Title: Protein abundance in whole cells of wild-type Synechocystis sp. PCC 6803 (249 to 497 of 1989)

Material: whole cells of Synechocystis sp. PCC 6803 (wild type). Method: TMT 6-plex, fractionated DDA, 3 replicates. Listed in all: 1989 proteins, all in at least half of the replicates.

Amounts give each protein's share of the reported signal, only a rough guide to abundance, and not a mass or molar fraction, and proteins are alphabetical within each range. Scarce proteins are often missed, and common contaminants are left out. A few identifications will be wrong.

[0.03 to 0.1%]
acpP (Acyl carrier protein) [P20804]; acsF1 (Magnesium-protoporphyrin IX monomethyl ester [oxidative] cyclase 1) [P72584]; ahcY (Adenosylhomocysteinase) [P74008]; apcC (Phycobilisome 7.8 kDa linker polypeptide, allophycocyanin-associated, core) [Q01950]; apcF (Allophycocyanin subunit beta-18) [P74551]; argC (N-acetyl-gamma-glutamyl-phosphate reductase) [P54899]; argF (Ornithine carbamoyltransferase) [Q55497]; argH (Argininosuccinate lyase) [P73257]; argJ (Arginine biosynthesis bifunctional protein ArgJ) [P74122]; argS (Arginine--tRNA ligase) [Q55486]; asd (Aspartate-semialdehyde dehydrogenase) [Q55512]; asnS (Asparagine--tRNA ligase) [P52276].
aspC (Aspartate aminotransferase) [Q55128]; atpG (ATP synthase gamma chain) [P17253]; atpH (ATP synthase subunit delta) [P27180]; chlI (Magnesium-chelatase subunit ChlI) [P51634]; clpP1 (ATP-dependent Clp protease proteolytic subunit 1) [P54416]; clpR (Putative ATP-dependent Clp protease proteolytic subunit-like) [P74466]; cpcD (Phycobilisome 8.9 kDa linker polypeptide, phycocyanin-associated, rod) [P73202]; crhR (RNA helicase CrhR) [Q55804]; crtQ (Zeta-carotene desaturase) [P74306]; dapB (4-hydroxy-tetrahydrodipicolinate reductase) [P72642]; dfa4 (Putative diflavin flavoprotein A 4) [P72721]; dnaJ1 (Chaperone protein DnaJ 1) [Q55505].
dnaN (Beta sliding clamp) [P72856]; dxr (1-deoxy-D-xylulose 5-phosphate reductoisomerase) [Q55663]; fabF (3-oxoacyl-[acyl-carrier-protein] synthase 2) [P73283]; fabI (Enoyl-[acyl-carrier-protein] reductase [NADH] FabI) [P73016]; fbp (Fructose-1,6-bisphosphatase class 1) [P74324]; ffh (Signal recognition particle protein) [P74214]; folE (GTP cyclohydrolase 1) [Q55759]; ftrC (Ferredoxin-thioredoxin reductase, catalytic chain) [Q55389]; ftsY (Signal recognition particle receptor FtsY) [P73930]; futA2 (Iron uptake protein A2) [Q55835]; gabD (Probable succinate-semialdehyde dehydrogenase [NADP(+)]) [Q55585]; gap1 (Glyceraldehyde-3-phosphate dehydrogenase 1) [P49433].
gatA (Glutamyl-tRNA(Gln) amidotransferase subunit A) [P73558]; gdhA (NADP-specific glutamate dehydrogenase) [P54386]; glmS (Glutamine--fructose-6-phosphate aminotransferase [isomerizing]) [P72720]; glmU (Bifunctional protein GlmU) [Q55504]; gltA (Citrate synthase) [Q59977]; gmk (Guanylate kinase) [P72648]; gpmI (2,3-bisphosphoglycerate-independent phosphoglycerate mutase) [P74507]; guaA (GMP synthase [glutamine-hydrolyzing]) [P49057]; hemB (Delta-aminolevulinic acid dehydratase) [P77969]; hemC (Porphobilinogen deaminase) [P73660]; hemL (Glutamate-1-semialdehyde 2,1-aminomutase) [Q55665]; ilvE (Probable branched-chain-amino-acid aminotransferase) [P54691].
ilvH (Acetolactate synthase small subunit) [Q55141]; infC (Translation initiation factor IF-3) [P72874]; ispG (4-hydroxy-3-methylbut-2-en-1-yl diphosphate synthase (ferredoxin)) [P73672]; kaiC1 (Circadian clock oscillator protein KaiC 1) [P74646]; leuA (2-isopropylmalate synthase) [P48576]; leuB (3-isopropylmalate dehydrogenase) [P73960]; ligA (DNA ligase) [P72588]; lysA (Diaminopimelate decarboxylase) [Q55484]; minD (Septum site-determining protein MinD) [Q55900]; mrp (Iron-sulfur cluster carrier protein) [P53383]; mtnA (Methylthioribose-1-phosphate isomerase) [P74497]; nadK1 (NAD kinase 1) [P73955].
ndhB (NAD(P)H-quinone oxidoreductase subunit 2) [P72714]; ndk (Nucleoside diphosphate kinase) [P74494]; nusG (Transcription termination/antitermination protein NusG) [P36265]; opcA (Putative OxPP cycle protein OpcA) [P73720]; petA (Cytochrome f) [P26287]; petC2 (Cytochrome b6-f complex iron-sulfur subunit 2) [P26290]; petE (Plastocyanin) [P21697]; phaA (Acetyl-CoA acetyltransferase) [P73825]; phaB (Acetoacetyl-CoA reductase) [P73826]; plsX (Phosphate acyltransferase) [P73950]; polA (DNA polymerase I) [Q55971]; ppa (Inorganic pyrophosphatase) [P80507].
ppk (Polyphosphate kinase) [Q55898]; proC (Pyrroline-5-carboxylate reductase) [P74572]; psaE (Photosystem I reaction center subunit IV) [P12975]; psaF (Photosystem I reaction center subunit III) [P29256]; psaL (Photosystem I reaction center subunit XI) [P37277]; psb27 (Photosystem II lipoprotein Psb27) [P74367]; psb28 (Photosystem II reaction center Psb28 protein) [Q55356]; psbA2/psbA1 (Photosystem II protein D1 2) [P16033]; psbD (Photosystem II D2 protein) [P09192]; psbV (Photosystem II extrinsic protein V) [Q55013]; purC (Phosphoribosylaminoimidazole-succinocarboxamide synthase) [P73471]; purD (Phosphoribosylamine--glycine ligase) [P74232].
purL (Phosphoribosylformylglycinamidine synthase subunit PurL) [P72644]; pyrG (CTP synthase) [P74208]; pyrR (Bifunctional protein PyrR) [Q55758]; raf1 (RuBisCO accumulation factor 1) [Q55875]; recA (Protein RecA) [P74737]; ribH (6,7-dimethyl-8-ribityllumazine synthase) [P73527]; rnj (Ribonuclease J) [P54123]; rpiA (Ribose-5-phosphate isomerase A) [Q55766]; rplK (Large ribosomal subunit protein uL11) [P36237]; rplR (Large ribosomal subunit protein uL18) [P73305]; rplS (Large ribosomal subunit protein bL19) [P36239]; rplT (Large ribosomal subunit protein bL20) [P48957].
rplV (Large ribosomal subunit protein uL22) [P73315]; rplW (Large ribosomal subunit protein uL23) [P73318]; rplX (Large ribosomal subunit protein uL24) [P73309]; rpmA (Large ribosomal subunit protein bL27) [P74267]; rpmB (Large ribosomal subunit protein bL28) [P72851]; rpsF (Small ribosomal subunit protein bS6) [P73636]; rpsG (Small ribosomal subunit protein uS7) [P74229]; rpsH (Small ribosomal subunit protein uS8) [P73307]; rpsK (Small ribosomal subunit protein uS11) [P73298]; rpsL (Small ribosomal subunit protein uS12) [P74230]; rpsN (Small ribosomal subunit protein uS14) [P48944]; rpsP (Small ribosomal subunit protein bS16) [P74410].
rpsU (Small ribosomal subunit protein bS21) [P48949]; secD (Protein translocase subunit SecD) [Q55610]; sll0023 (Sll0023 protein); sll0036 (Uncharacterized protein sll0036) [Q55452]; sll0068 (unknown protein); sll0069 (Sll0069 protein); sll0086 (Putative arsenical pump-driving ATPase) [Q55794]; sll0173 (virginiamycin B hydrolase, periplasmic protein); sll0185 (Sll0185 protein); sll0208 (Aldehyde decarbonylase) [Q55688]; sll0209 (Long-chain acyl-[acyl-carrier-protein] reductase) [Q55687]; sll0245 (probable GTP binding protein).
sll0314 (periplasmic protein, function unknown); sll0395 (phosphoglycerate mutase); sll0422 (Isoaspartyl peptidase/L-asparaginase) [P74383]; sll0602 (Sll0602 protein); sll0606 (Sll0606 protein); sll0712 (cysteine synthase); sll0781 (Sll0781 protein); sll0830 (Elongation factor G-like protein) [Q55421]; sll0837 (periplasmic protein, function unknown); sll0934 (carboxysome formation protein CcmA); sll1033 (probable protein phosphatase); sll1127 (1,4-dihydroxy-2-naphthoate synthase).
sll1130 (unknown protein); sll1143 (ATP-dependent helicase PcrA); sll1180 (toxin secretion ABC transporter ATP-binding protein); sll1226 (hydrogenase subunit of the bidirectional hydrogenase); sll1298 (Putative carboxymethylenebutenolidase) [P73163]; sll1306 (periplasmic protein, function unknown); sll1307 (periplasmic protein, function unknown); sll1308 (probable oxidoreductase); sll1314 (putative C4-dicarboxylase binding protein, periplasmic protein); sll1315 (unknown protein); sll1358 (putative oxalate decarboxylase, periplasmic protein); sll1491 (Uncharacterized WD repeat-containing protein sll1491) [P74598].
sll1496 (mannose-1-phosphate guanyltransferase); sll1528 (unknown protein); sll1594 (ndhF3 operon transcriptional regulator, LysR family protein); sll1641 (glutamate decarboxylase); sll1663 (phycocyanin alpha phycocyanobilin lyase related protein); sll1682 (alanine dehydrogenase); sll1699 (oligopeptide-binding protein of oligopeptide ABC transporter); sll1762 (periplasmic protein, putative polar amino acid transport system substrate-binding protein); sll1771 (protein serin-threonin phosphatase); sll1830 (unknown protein); sll1835 (periplasmic protein, function unknown); sll1837 (periplasmic protein, function unknown).
sll1841 (pyruvate dehydrogenase dihydrolipoamide acetyltransferase component (E2)); sll1871 (two-component system sensory histidine kinase); sll1891 (unknown protein); sll1892 (unknown protein); sll1895 (Uncharacterized protein sll1895) [P74101]; sll1967 (Uncharacterized RNA methyltransferase sll1967) [P73374]; sll1981 (acetolactate synthase); sll5080 (non-heme chloroperoxidase); sll6017 (Sll6017 protein); sll8049 (type I site-specific deoxyribonuclease chain R); slr0001 (Slr0001 protein); slr0013 (Slr0013 protein).
slr0031 (Slr0031 protein); slr0049 (Carboxyaminopropylagmatine dehydrogenase) [Q55131]; slr0073 (two-component sensor histidine kinase); slr0074 (Iron-sulfur cluster assembly SufBD family protein slr0074) [Q55790]; slr0079 (probable general secretion pathway protein E); slr0148 (Ferredoxin); slr0193 (RNA-binding protein); slr0209 (unknown protein); slr0288 (glutamate--ammonia ligase); slr0369 (RND multidrug efflux transporter); slr0380 (Slr0380 protein); slr0442 (unknown protein).
slr0455 (Slr0455 protein); slr0476 (unknown protein); slr0483 (Slr0483 protein); slr0484 (two-component sensor histidine kinase); slr0537 (Uncharacterized sugar kinase slr0537) [Q55480]; slr0552 (Slr0552 protein); slr0606 (Slr0606 protein); slr0637 (Slr0637 protein); slr0659 (oligopeptidase A); slr0670 (Slr0670 protein); slr0695 (Slr0695 protein); slr0782 (L-amino acid dehydrogenase) [Q55629].
slr0825 (probable peptidase); slr0909 (unknown protein); slr0955 (Uncharacterized tRNA/rRNA methyltransferase slr0955) [P74328]; slr0962 (unknown protein); slr0984 (CDP-glucose 4,6-dehydratase); slr1044 (methyl-accepting chemotaxis protein, required for the biogenesis of thick pilli); slr1124 (phosphoglycerate mutase); slr1161 (Slr1161 protein); slr1208 (probable oxidoreductase); slr1223 (Epimerase family protein slr1223) [P73467]; slr1251 (Peptidyl-prolyl cis-trans isomerase slr1251) [P73789]; slr1274 (probable fimbrial assembly protein PilM, required for motility).
slr1299 (UDP-glucose dehydrogenase); slr1322 (Metalloprotease slr1322) [P74002]; slr1334 (phosphoglucomutase/phosphomannomutase); slr1338 (Slr1338 protein); slr1363 (Slr1363 protein); slr1512 (sodium-dependent bicarbonate transporter); slr1540 (mRNA-binding protein); slr1609 (long-chain-fatty-acid CoA ligase); slr1616 (unknown protein); slr1619 (Slr1619 protein); slr1624 (Slr1624 protein); slr1740 (oligopeptide binding protein of ABC transporter).
slr1761 (FKBP-type peptidyl-prolyl cis-trans isomerase, periplasmic protein); slr1763 (probable methyltransferase); slr1784 (biliverdin reductase); slr1794 (probable anion transporting ATPase); slr1800 (Slr1800 protein); slr1816 (Slr1816 protein); slr1847 (Nucleoid-associated protein slr1847) [P73057]; slr1854 (unknown protein); slr1857 (isoamylase); slr1859 (anti-sigma f factor antagonist); slr1900 (Slr1900 protein); slr1940 (periplasmic protein, function unknown).
slr1944 (periplasmic protein, function unknown); slr1958 (unknown protein); slr1975 (N-acylglucosamine 2-epimerase); slr2047 (PhoH-like protein) [P73090]; slr2059 (iron-sulfur cluster binding protein homolog); slr2105 (Slr2105 protein); slr6012 (unknown protein); speA1 (Biosynthetic arginine decarboxylase 1) [P74576]; speA2 (Biosynthetic arginine decarboxylase 2) [P72587]; spkB (Serine/threonine-protein kinase B) [P74297]; ssb (Single-stranded DNA-binding protein 1) [Q55499]; ssl0352 (Ssl0352 protein).
ssl2781 (Ssl2781 protein); ssr1528 (Ssr1528 protein); thiE (Thiamine-phosphate synthase) [P72965]; trpB (Tryptophan synthase beta chain) [Q59992]; trpS (Tryptophan--tRNA ligase) [P73655]; ureC (Urease subunit alpha) [P73061]; vipp1 (Membrane-associated protein Vipp1) [Q55707]; ycf39 (Photosystem II assembly factor Ycf39) [P74429]; ycf48 (Photosystem II assembly lipoprotein Ycf48) [P73069].